## Tc00.1047053511289.59 HTH cro/C1-type domain-containing protein in Trypanosoma cruzi

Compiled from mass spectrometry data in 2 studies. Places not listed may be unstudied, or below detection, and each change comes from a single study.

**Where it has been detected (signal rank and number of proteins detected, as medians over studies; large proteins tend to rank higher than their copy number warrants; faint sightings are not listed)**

cultured cells — #750 of 2600 (2 studies, 630 to 870)
cultured cells (Trypanosoma cruzi with Rattus norvegicus) — #1000 of 3100 (1 study)
cultured cells — #930 of 1900 (1 study)

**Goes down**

Trypanosoma cruzi Sylvio X10 metacyclic trypomastigotes purified from culture vs Trypanosoma cruzi Sylvio X10 epimastigotes from axenic culture; metacyclic trypomastigotes vs epimastigotes: 1.5x (n=4)
Trypanosoma cruzi Sylvio X10 cell culture-derived trypomastigotes from infected H9-C2 cardiomyocyte cultures vs Trypanosoma cruzi Sylvio X10 epimastigotes from axenic culture; cell-derived trypomastigotes vs epimastigotes: 1.6x (n=4)